**Cholesteryl ester transfer protein (CETP) in Homo sapiens**

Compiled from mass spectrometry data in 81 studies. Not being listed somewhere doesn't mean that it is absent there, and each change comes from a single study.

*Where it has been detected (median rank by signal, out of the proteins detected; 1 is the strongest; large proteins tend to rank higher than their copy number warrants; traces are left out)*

- blood serum: #220 of 440 (11 studies, middle half 210 to 280)
- urine: #460 of 1700 (8 studies, middle half 310 to 830)
- exhaled breath condensate: #190 of 270 (1 study)
- blood plasma: #250 of 440 (26 studies, middle half 210 to 280)
- surgical drain fluid: #490 of 1700 (1 study)
- drain fluid: #460 of 1500 (1 study)
- synovial fluid: #320 of 490 (1 study)
- follicular fluid: #450 of 980 (1 study)
- chorionic villi: #580 of 1500 (1 study)
- mural thrombus: #980 of 1700 (1 study)
- carotid atherosclerotic plaque: #1600 of 4400 (1 study)
- amniotic fluid: #1100 of 1700 (2 studies, 1000 to 1200)
- naive T cells: #2000 of 5400 (1 study)
- sonicate fluid: #1500 of 2700 (1 study)
- aortic valve: #2300 of 3800 (1 study)
- bronchoalveolar lavage fluid: #3000 of 4600 (1 study)
- breast: #4800 of 7300 (1 study)
- head and neck squamous cell carcinoma tumor: #6100 of 9200 (1 study)

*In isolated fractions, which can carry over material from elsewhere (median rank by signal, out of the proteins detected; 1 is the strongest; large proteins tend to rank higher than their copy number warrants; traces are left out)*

- blood plasma, HDL: #36 of 200 (1 study)
- blood serum, depleted of abundant proteins: #100 of 1100 (3 studies, 100 to 240)
- urine, extracellular vesicles: #160 of 1200 (4 studies, 160 to 510)
- blood plasma, extracellular vesicles: #230 of 950 (3 studies, 190 to 240)
- blood plasma, depleted of abundant proteins: #440 of 2200 (6 studies, 190 to 630)

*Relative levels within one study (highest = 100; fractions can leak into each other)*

- fractions of blood plasma: whole 100, extracellular vesicles 82, depleted of abundant proteins 28

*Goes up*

- term vs second trimester gestation, in extracellular vesicles isolated from human amniotic fluid: 2.7× (n=6)
- severe vs mild COVID-19, in extracellular vesicles isolated from human blood plasma: 2.8× (n=8)
- subarachnoid hemorrhage vs control, in cerebrospinal fluid from human patients: 1.6× (n=4)
- reconditioning with whole blood vs decellularized, in tissue-engineered human veins: 4.4× (n=15)

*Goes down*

- delivery vs third trimester of pregnancy, in serum from mothers in a mother-infant cohort: 2.2× (n=22)
- ARDS vs healthy controls, in serum from human adults: 2.7× (n=5)
- triple-negative breast tumor vs matched adjacent non-tumor tissue, in surgically resected breast tissue from patients with triple-negative breast cancer: 3.9× (n=9)
- CKD stage 5 vs healthy controls, in urine of adult people: 13× (n=6)
- CKD stage 5 vs CKD stage 1, in urine of adult people: 4.1× (n=9)
- Crohn's disease vs ulcerative colitis, in urine of human adults: 2.2× (n=50)

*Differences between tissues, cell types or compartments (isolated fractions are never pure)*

- EV-rich SEC fraction vs bulk protein SEC fraction, in Homo sapiens ascites: 3.4× higher (n=12)
- synovial fluid vs blood plasma, in Homo sapiens: 1.7× lower (n=9)

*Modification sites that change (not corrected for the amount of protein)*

- S56 phosphorylation (P11597): USP7 inhibitor (2 h) vs untreated, in human retinal pigment epithelial cells: 1.4× lower (n=3)
- S56 phosphorylation (P11597): okadaic acid vs untreated, in human retinal pigment epithelial cells: 1.3× lower (n=3)